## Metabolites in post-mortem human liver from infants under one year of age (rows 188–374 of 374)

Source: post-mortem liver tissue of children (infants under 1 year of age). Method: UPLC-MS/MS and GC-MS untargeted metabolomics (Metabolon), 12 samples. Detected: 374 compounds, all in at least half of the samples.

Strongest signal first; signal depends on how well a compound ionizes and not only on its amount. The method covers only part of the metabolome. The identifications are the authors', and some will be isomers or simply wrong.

Glucose 6-phosphate; N-Acetylserine; 2-Hydroxypalmitic acid; Isobutyrylcarnitine; Methylparaben; gamma-Glutamylleucine; Glycylleucine; Adipic acid; Thymine; Sphinganine; Nicotinamide riboside (tentative); LPC 20:3 (tentative); 2-Ethylhexanoic acid or 2-Propylpentanoic acid; Methyl alpha-D-glucopyranoside; Pyroglutamine (tentative); LPC 16:1 (tentative).
Arabitol; CMP; AMP; LPE 22:5 (tentative); CAR 6:0;Me,DiC; LPG 18:0; Nonadecanoic acid; Isovalerylcarnitine; Succinic acid; 4-Hydroxybutyric acid; Tyrosylglycine; 2-Hydroxyisovaleric acid; Palmitoyl ethanolamide; Maltotetraose; Arabonic acid; 4-Methyl-2-oxopentanoic acid.
Adenosine; LPI 18:0 (tentative); Homoserine; Mannose 6-phosphate; 6'-Sialyllactose; Citrulline; Nonanoic acid; NAD+; Dephospho-CoA; CAR 3:0;DC; Guanosine; N2-Methylguanosine; Oleoyl ethanolamide; Aspartylvaline; Prolylglycine; Valylglycine.
Methylmalonic acid; Ac-Ser-Asp-Lys-Pro-OH; N2,N2-Dimethylguanosine; Stachydrine; Glutathione; N-Acetylaspartic acid; LPC 14:0; Pentose phosphate; LPE 16:0 (tentative); LPE 18:0 (tentative); FA 22:3; N2-Acetyllysine; FA 10:0; Adenine; Ribose 5-phosphate; S-Adenosylmethionine.
Lys-Leu; FAD; gamma-Glutamylglutamic acid; 2-Hydroxystearic acid; 2'-AMP; gamma-Glutamylphenylalanine; Aspartylphenylalanine; 3'-AMP; Ribulose; CAR 18:0; CAR 4:0; Gly-Phe; Alanylleucine; Phosphoenolpyruvic acid; LPE 18:1 (tentative); N-Acetylglutamic acid.
Glycoursodeoxycholic acid; gamma-Glutamylisoleucine (tentative); Cysteine-glutathione disulfide; gamma-Glutamylmethionine; gamma-Glutamylvaline; gamma-Glutamylglutamine; Phosphopantetheine; Threitol; Nicotinic acid; Isoleucylglycine; gamma-Glutamylthreonine (tentative); Orotic acid; Pyridoxal; Pseudouridine; 1-Methylimidazoleacetic acid; gamma-Tocopherol.
gamma-Glutamylalanine; N6-Carbamoylthreonyladenosine; Homocysteine; Cholic acid; N-Acetylalanine; CAR 5:1; 4-Hydroxyphenylpyruvic acid; LPC 18:3 (tentative); Guanine; Citric acid; Glutamic acid 5-methyl ester; Acisoga; N-Acetylthreonine; 3'-GMP; Phenylalanylproline; CAR 16:0.
Serylleucine; N4-Acetylcytidine; gamma-Glutamyltyrosine; Androsterone sulfate (tentative); Tauroursodeoxycholic acid; 7beta-Hydroxycholesterol; Glycylvaline; Heme; Ala-Gly; Glucono-delta-lactone; Tyrosylglutamic acid; 3-Methyl-2-oxopentanoic acid; Neopterin; S-Adenosylhomocysteine; Glycyltyrosine; CAR 18:1.
Glutaric acid; 3-(4-Hydroxyphenyl)lactic acid; CAR 8:0; 5-Methyltetrahydrofolic acid; LPC 17:0; gamma-Glutamyl-2-aminobutyric acid; Phenylcarnitine (tentative); Pregnane steroid monosulfate (tentative); Methylmalonylcarnitine; 6-Phosphogluconic acid; Lathosterol; FA 8:0; Taurocholenate sulfate (tentative); Undecanoic acid; LPE 17:0 (tentative); N6-Methyladenosine.
Ribonic acid; Phenylalanylserine; Azelaic acid; Hexadecanedioic acid; Phytosphingosine; 4-Guanidinobutanoic acid; Chenodeoxycholic acid; Glycylisoleucine; Asparagylleucine; Leucylglycine; Dihydrobiopterin; Phenol sulfate; Glycolithocholic acid sulfate (tentative); Prolylthreonine; FA 6:0; Dodecanedioic acid.
3-Methyl-2-oxobutanoic acid; Homogentisic acid; Octadecanedioic acid; Imidazolepropionic acid; Homocitric acid; N-Acetylglucosamine 6-phosphate; Tetradecanedioic acid; Maltopentaose; CAR 6:0; 7alpha-Hydroxycholesterol; N-Acetylmethionine; Leucylalanine; Pregnenediol disulfate (tentative); Sedoheptulose 7-phosphate; Maltohexaose; Kynurenic acid.
Biliverdin; Deoxyinosine; Sebacic acid; Undecanedioic acid; p-Cresol sulfate; 5,15-DiHETE; FMN; Phenylalanylhistidine; 3-Methoxytyramine sulfate; N-Acetylphenylalanine; Tricarballylic acid.